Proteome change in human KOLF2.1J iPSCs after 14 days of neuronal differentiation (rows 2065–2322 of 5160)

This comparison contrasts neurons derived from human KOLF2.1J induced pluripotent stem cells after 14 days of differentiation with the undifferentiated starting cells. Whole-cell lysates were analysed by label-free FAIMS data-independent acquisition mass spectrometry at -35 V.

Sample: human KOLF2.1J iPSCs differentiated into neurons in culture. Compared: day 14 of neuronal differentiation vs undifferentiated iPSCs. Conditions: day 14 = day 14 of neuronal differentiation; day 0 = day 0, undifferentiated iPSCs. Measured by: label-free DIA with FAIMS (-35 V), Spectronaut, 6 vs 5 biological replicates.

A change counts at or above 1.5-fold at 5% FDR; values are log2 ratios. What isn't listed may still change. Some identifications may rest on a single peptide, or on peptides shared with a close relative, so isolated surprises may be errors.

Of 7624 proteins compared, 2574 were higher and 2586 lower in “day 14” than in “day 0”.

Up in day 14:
Protein Hook homolog 3 (HOOK3) | +2.1
T-complex protein 11-like protein 1 (TCP11L1) | +2.1
E3 ubiquitin-protein ligase MYCBP2 (MYCBP2) | +2.1
Disks large-associated protein 4 (DLGAP4) | +2.1
RNA-binding protein Raly (RALY) | +2.1
Calcium/calmodulin-dependent protein kinase type IV (CAMK4) | +2.1
Inactive phospholipid phosphatase 7 (PLPP7) | +2.1
Alpha-centractin (ACTR1A) | +2.1
Astrotactin-1 (ASTN1) | +2.1
SLIT and NTRK-like protein 5 (SLITRK5) | +2.1
Homogentisate 1,2-dioxygenase (HGD) | +2.1
Protein 4.1 (EPB41) | +2.1
Adipocyte plasma membrane-associated protein (APMAP) | +2.1
FERM domain-containing protein 5 (FRMD5) | +2.1
Ras-related C3 botulinum toxin substrate 3 (RAC3) | +2.1
Mitogen-activated protein kinase kinase kinase kinase 5 (MAP4K5) | +2.1
Choline transporter-like protein 5 (SLC44A5) | +2.1
Coiled-coil domain-containing protein 120 (CCDC120) | +2.1
Protein O-mannosyl-transferase TMTC2 (TMTC2) | +2.1
IgLON family member 5 (IGLON5) | +2.1
ABI gene family member 3 (ABI3) | +2.1
Activated CDC42 kinase 1 (TNK2) | +2.1
Ras-related protein Rab-35 (RAB35) | +2.1
Beta-1-syntrophin (SNTB1) | +2.1
CDP-diacylglycerol--inositol 3-phosphatidyltransferase (CDIPT) | +2.1
DnaJ homolog subfamily B member 14 (DNAJB14) | +2.1
GRB2-associated and regulator of MAPK protein 1 (GAREM1) | +2.1
Membrane-associated phosphatidylinositol transfer protein 1 (PITPNM1) | +2.1
Solute carrier family 22 member 17 (SLC22A17) | +2.1
NADH dehydrogenase [ubiquinone] 1 alpha subcomplex subunit 5 (NDUFA5) | +2.1
Bromodomain and PHD finger-containing protein 3 (BRPF3) | +2.1
Myc box-dependent-interacting protein 1 (BIN1) | +2.1
Inactive phospholipase C-like protein 2 (PLCL2) | +2.1
Dehydrogenase/reductase SDR family member 11 (DHRS11) | +2.1
Adenylyl cyclase-associated protein 2 (CAP2) | +2.1
Protein O-mannosyl-transferase 2 (POMT2) | +2.1
Lipase maturation factor 1 (LMF1) | +2.0
Coiled-coil domain-containing protein 82 (CCDC82) | +2.0
Carnitine O-acetyltransferase (CRAT) | +2.0
Son of sevenless homolog 1 (SOS1) | +2.0
Guanine nucleotide-binding protein G(I)/G(S)/G(T) subunit beta-1 (GNB1) | +2.0
Inactive hydroxysteroid dehydrogenase-like protein 1 (HSDL1) | +2.0
Molybdenum cofactor sulfurase (MOCOS) | +2.0
ATP-binding cassette sub-family B member 10, mitochondrial (ABCB10) | +2.0
sn-1-specific diacylglycerol lipase ABHD11 (ABHD11) | +2.0
Ras/Rap GTPase-activating protein SynGAP (SYNGAP1) | +2.0
Cytochrome c oxidase subunit 6C (COX6C) | +2.0
Mitochondrial 2-oxoglutarate/malate carrier protein (SLC25A11) | +2.0
Stress-activated protein kinase JNK (MAPK10) | +2.0
Zinc finger protein 32 (ZNF32) | +2.0
Ferry endosomal RAB5 effector complex subunit 3 (FERRY3) | +2.0
Proline dehydrogenase 1, mitochondrial (PRODH) | +2.0
Membrane-associated guanylate kinase, WW and PDZ domain-containing protein 2 (MAGI2) | +2.0
Mitochondrial ribosome-associated GTPase 1 (MTG1) | +2.0
[F-actin]-monooxygenase MICAL1 (MICAL1) | +2.0
cAMP-dependent protein kinase catalytic subunit beta (PRKACB) | +2.0
Protein shisa-2 homolog (SHISA2) | +2.0
Serine/threonine-protein kinase 32C (STK32C) | +2.0
[Pyruvate dehydrogenase [acetyl-transferring]]-phosphatase 1, mitochondrial (PDP1) | +2.0
Chromodomain-helicase-DNA-binding protein 3 (CHD3) | +2.0
Trafficking kinesin-binding protein 2 (TRAK2) | +2.0
D-aminoacyl-tRNA deacylase 1 (DTD1) | +2.0
Pterin-4-alpha-carbinolamine dehydratase 2 (PCBD2) | +2.0
Starch-binding domain-containing protein 1 (STBD1) | +2.0
Tyrosine-protein kinase ABL2 (ABL2) | +2.0
Guanine nucleotide-binding protein G(I)/G(S)/G(O) subunit gamma-3 (GNG3) | +2.0
Cadherin-4 (CDH4) | +2.0
Beta-arrestin-1 (ARRB1) | +2.0
Protein unc-13 homolog A (UNC13A) | +2.0
Heterogeneous nuclear ribonucleoprotein K (HNRNPK) | +2.0
Phosphatidylinositol 4-phosphate 3-kinase C2 domain-containing subunit beta (PIK3C2B) | +2.0
Serine/threonine-protein kinase MRCK beta (CDC42BPB) | +2.0
Tetraspanin-14 (TSPAN14) | +2.0
N6-Methyl-AMP deaminase (MAPDA) | +2.0
Ras-related protein Rab-19 (RAB19) | +2.0
Optineurin (OPTN) | +2.0
5'-3' exonuclease PLD3 (PLD3) | +2.0
Protein phosphatase 1 regulatory subunit 21 (PPP1R21) | +2.0
RUS family member 1 (RUSF1) | +2.0
Alpha-(1,6)-fucosyltransferase (FUT8) | +2.0
Disco-interacting protein 2 homolog B (DIP2B) | +2.0
Transmembrane protein 201 (TMEM201) | +2.0
Serine/threonine-protein phosphatase 2B catalytic subunit beta isoform (PPP3CB) | +2.0
Proline-rich protein 3 (PRR3) | +2.0
MICOS complex subunit MIC27 (APOOL) | +2.0
Neuronal calcium sensor 1 (NCS1) | +2.0
Dynein light chain roadblock-type 1 (DYNLRB1) | +2.0
Cell cycle control protein 50A (TMEM30A) | +2.0
Acyl-coenzyme A thioesterase THEM4 (THEM4) | +2.0
Alpha-synuclein (SNCA) | +2.0
WD repeat-containing protein 7 (WDR7) | +2.0
Centrosomal protein of 41 kDa (CEP41) | +2.0
E3 ubiquitin-protein ligase TTC3 (TTC3) | +2.0
WW domain binding protein 2 (WBP2) | +2.0
Geranylgeranyl pyrophosphate synthase (GGPS1) | +2.0
1-phosphatidylinositol 4,5-bisphosphate phosphodiesterase delta-1 (PLCD1) | +2.0
V-type proton ATPase subunit D (ATP6V1D) | +2.0
Neurogenic locus notch homolog protein 2 (NOTCH2) | +2.0
L-aminoadipate-semialdehyde dehydrogenase-phosphopantetheinyl transferase (AASDHPPT) | +2.0
Cytoplasmic dynein 1 heavy chain 1 (DYNC1H1) | +2.0
V-type proton ATPase subunit B, brain isoform (ATP6V1B2) | +2.0
Myelin expression factor 2 (MYEF2) | +2.0
Long-chain fatty acid transport protein 4 (SLC27A4) | +2.0
Mitochondrial dicarboxylate carrier (B4DLN1) | +2.0
Trafficking protein particle complex subunit 6B (TRAPPC6B) | +2.0
Cytosolic purine 5'-nucleotidase (NT5C2) | +2.0
Vacuolar protein sorting-associated protein 11 homolog (VPS11) | +2.0
Active breakpoint cluster region-related protein (ABR) | +2.0
Trafficking protein particle complex subunit 9 (TRAPPC9) | +2.0
Estrogen-related receptor gamma (ESRRG) | +2.0
Unconventional myosin-X (MYO10) | +2.0
Serine dehydratase-like (SDSL) | +1.9
WD repeat and FYVE domain-containing protein 3 (WDFY3) | +1.9
Kinesin-like protein KIF3A (KIF3A) | +1.9
Phospholipid-transporting ATPase IB (ATP8A2) | +1.9
Sterile alpha motif domain-containing protein 10 (SAMD10) | +1.9
Podocalyxin-like protein 2 (PODXL2) | +1.9
Serine/threonine-protein kinase MRCK alpha (CDC42BPA) | +1.9
Dynactin subunit 1 (DCTN1) | +1.9
Tyrosine-protein phosphatase non-receptor type 1 (PTPN1) | +1.9
Type 2 phosphatidylinositol 4,5-bisphosphate 4-phosphatase (PIP4P2) | +1.9
Carbamoyl-phosphate synthase [ammonia], mitochondrial (CPS1) | +1.9
Serine/threonine-protein kinase B-raf (BRAF) | +1.9
TRPM8 channel-associated factor 1 (TCAF1) | +1.9
Haloacid dehalogenase-like hydrolase domain-containing protein 2 (HDHD2) | +1.9
Coxsackievirus and adenovirus receptor (CXADR) | +1.9
Zinc transporter ZIP6 (SLC39A6) | +1.9
Proton-coupled zinc antiporter SLC30A9, mitochondrial (SLC30A9) | +1.9
Nucleophosmin (NPM1) | +1.9

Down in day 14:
Exosome RNA helicase MTR4 (MTREX) | -1.7
Mitochondrial fission process protein 1 (MTFP1) | -1.7
Bromodomain-containing protein 4 (BRD4) | -1.7
Sorting nexin-33 (SNX33) | -1.7
General transcription factor IIH subunit 2 (GTF2H2/GTF2H2C) | -1.7
Mediator of DNA damage checkpoint protein 1 (MDC1) | -1.7
ANKHD1-EIF4EBP3 readthrough (ANKHD1-EIF4EBP3) | -1.7
RNA-binding protein 7 (RBM7) | -1.7
Sequestosome-1 (SQSTM1) | -1.7
BAG family molecular chaperone regulator 2 (BAG2) | -1.7
Origin recognition complex subunit 3 (ORC3) | -1.7
Sal-like protein 1 (SALL1) | -1.7
Enoyl-CoA delta isomerase 2 (ECI2) | -1.7
Poly(A) RNA polymerase, mitochondrial (MTPAP) | -1.7
Vinculin (VCL) | -1.7
Protein FAM193B (FAM193B) | -1.7
Programmed cell death protein 2 (PDCD2) | -1.7
Splicing factor 3B subunit 5 (SF3B5) | -1.7
Squalene synthase (FDFT1) | -1.7
Probable ATP-dependent RNA helicase DDX41 (DDX41) | -1.7
Abnormal spindle-like microcephaly-associated protein (ASPM) | -1.7
GRB10-interacting GYF protein 2 (GIGYF2) | -1.7
Mitotic checkpoint serine/threonine-protein kinase BUB1 (BUB1) | -1.7
Large ribosomal subunit protein mL54 (MRPL54) | -1.7
N-alpha-acetyltransferase 25, NatB auxiliary subunit (NAA25) | -1.7
DnaJ homolog subfamily C member 3 (DNAJC3) | -1.7
Proteasome assembly chaperone 1 (PSMG1) | -1.7
Soluble calcium-activated nucleotidase 1 (CANT1) | -1.7
Probable ATP-dependent RNA helicase DDX52 (DDX52) | -1.7
Complex I assembly factor TIMMDC1, mitochondrial (TIMMDC1) | -1.7
Cytoplasmic 60S subunit biogenesis factor ZNF622 (ZNF622) | -1.7
Nucleolar protein 6 (NOL6) | -1.7
Coilin (COIL) | -1.7
Cleavage stimulation factor subunit 3 (CSTF3) | -1.7
Probable RNA-binding protein 19 (RBM19) | -1.7
WW domain-binding protein 11 (WBP11) | -1.7
Signal transducer and activator of transcription 2 (STAT2) | -1.7
BLOC-2 complex member HPS5 (HPS5) | -1.7
GrpE protein homolog 2, mitochondrial (GRPEL2) | -1.7
INO80 complex subunit D (INO80D) | -1.7
NAD-dependent protein deacylase sirtuin-6 (SIRT6) | -1.7
Wings apart-like protein homolog (WAPL) | -1.7
LIM domain-containing protein 1 (LIMD1) | -1.7
Receptor-type tyrosine-protein phosphatase kappa (PTPRK) | -1.7
c-Myc-binding protein (MYCBP) | -1.7
Nuclear pore complex protein Nup153 (NUP153) | -1.7
Zinc phosphodiesterase ELAC protein 2 (ELAC2) | -1.7
[histone H3]-lysine(9) N-methyltransferase (EHMT2) | -1.7
Protein ecdysoneless homolog (ECD) | -1.7
Transmembrane 9 superfamily member 4 (TM9SF4) | -1.7
Plasma alpha-L-fucosidase (FUCA2) | -1.7
rRNA N(6)-adenosine-methyltransferase METTL5 (METTL5) | -1.7
NCK-interacting protein with SH3 domain (NCKIPSD) | -1.7
Transmembrane protein 128 (TMEM128) | -1.7
Porphobilinogen deaminase (HMBS) | -1.7
Ribosomal protein uL30-like (RPL7L1) | -1.7
Phosphorylase b kinase gamma catalytic chain, liver/testis isoform (PHKG2) | -1.7
5'-3' exoribonuclease 2 (XRN2) | -1.7
ethanolamine kinase (ETNK1) | -1.7
Kelch domain-containing protein 4 (KLHDC4) | -1.7
tRNA (carboxymethyluridine(34)-5-O)-methyltransferase ALKBH8 (ALKBH8) | -1.7
Proline-rich AKT1 substrate 1 (AKT1S1) | -1.7
Nucleolar complex protein 2 homolog (NOC2L) | -1.7
Transcription termination factor 3, mitochondrial (MTERF3) | -1.6
Tetratricopeptide repeat protein 1 (TTC1) | -1.6
Small ribosomal subunit protein eS10 (RPS10) | -1.6
MAP kinase-interacting serine/threonine-protein kinase 2 (MKNK2) | -1.6
tRNA endonuclease ANKZF1 (ANKZF1) | -1.6
Tudor domain-containing protein 7 (TDRD7) | -1.6
Ankyrin repeat and KH domain-containing protein 1 (ANKHD1) | -1.6
Ubiquitin carboxyl-terminal hydrolase 25 (USP25) | -1.6
Histone deacetylase 8 (HDAC8) | -1.6
18S rRNA (guanine-N(7))-methyltransferase (BUD23) | -1.6
CCR4-NOT transcription complex subunit 4 (CNOT4) | -1.6
Nuclear prelamin A recognition factor (NARF) | -1.6
Eukaryotic translation initiation factor 3 subunit K (EIF3K) | -1.6
Telomeric repeat-binding factor 1 (TERF1) | -1.6
DDB1- and CUL4-associated factor 15 (DCAF15) | -1.6
Equilibrative nucleoside transporter 1 (SLC29A1) | -1.6
Ceramide synthase 2 (CERS2) | -1.6
GRB10-interacting GYF protein 1 (GIGYF1) | -1.6
Gamma-tubulin complex component 5 (TUBGCP5) | -1.6
Small ribosomal subunit protein eS24 (RPS24) | -1.6
Cyclin-dependent kinase 12 (CDK12) | -1.6
NEDD4-binding protein 2 (N4BP2) | -1.6
Dolichyl-diphosphooligosaccharide--protein glycosyltransferase subunit MAGT1 (MAGT1) | -1.6
Small ribosomal subunit protein uS19 (RPS15) | -1.6
Annexin A6 (ANXA6) | -1.6
Nucleolar protein 9 (NOP9) | -1.6
Glucose-induced degradation protein 8 homolog (GID8) | -1.6
Phosphatidate phosphatase LPIN2 (LPIN2) | -1.6
Ribosome biogenesis protein NSA2 homolog (NSA2) | -1.6
G2/mitotic-specific cyclin-B2 (CCNB2) | -1.6
Protein PRRC1 (PRRC1) | -1.6
Transcription factor 7-like 1 (TCF7L1) | -1.6
THO complex subunit 7 (THOC7) | -1.6
Sodium/potassium-transporting ATPase subunit alpha-1 (ATP1A1) | -1.6
Pre-mRNA cleavage complex 2 protein Pcf11 (PCF11) | -1.6
Cellular tumor antigen p53 (TP53) | -1.6
Eukaryotic translation initiation factor 1A, Y-chromosomal (EIF1AY/EIF1AX) | -1.6
Monocarboxylate transporter 1 (SLC16A1) | -1.6
Peptide chain release factor 1, mitochondrial (MTRF1) | -1.6
Disintegrin and metalloproteinase domain-containing protein 17 (ADAM17) | -1.6
Cdc42 effector protein 3 (CDC42EP3) | -1.6
Peptidyl-prolyl cis-trans isomerase FKBP5 (FKBP5) | -1.6
Replication protein A 14 kDa subunit (RPA3) | -1.6
C-1-tetrahydrofolate synthase, cytoplasmic (MTHFD1) | -1.6
GPN-loop GTPase 3 (GPN3) | -1.6
Signal peptide peptidase-like 2A (SPPL2A) | -1.6
ATP-binding cassette sub-family E member 1 (ABCE1) | -1.6
Mitogen-activated protein kinase kinase kinase 4 (MAP3K4) | -1.6
DCN1-like protein 5 (DCUN1D5) | -1.6
Regulator of chromosome condensation (RCC1) | -1.6
N-lysine methyltransferase SETD6 (SETD6) | -1.6
Coiled-coil domain-containing protein 6 (CCDC6) | -1.6
Cullin-4A (CUL4A) | -1.6
Serine palmitoyltransferase 1 (SPTLC1) | -1.6
Eukaryotic translation initiation factor 3 subunit A (EIF3A) | -1.6
Prolyl 3-hydroxylase OGFOD1 (OGFOD1) | -1.6
Protein HEXIM1 (HEXIM1) | -1.6
Progesterone-induced-blocking factor 1 (PIBF1) | -1.6
Ubinuclein-2 (UBN2) | -1.6
Ubiquitin carboxyl-terminal hydrolase 4 (USP4) | -1.6
Synaptotagmin-17 (SYT17) | -1.6
Centromere/kinetochore protein zw10 homolog (ZW10) | -1.6
p21-activated protein kinase-interacting protein 1 (PAK1IP1) | -1.6
Chromobox protein homolog 1 (CBX1) | -1.6
Golgi integral membrane protein 4 (GOLIM4) | -1.6
F-box/LRR-repeat protein 6 (FBXL6) | -1.6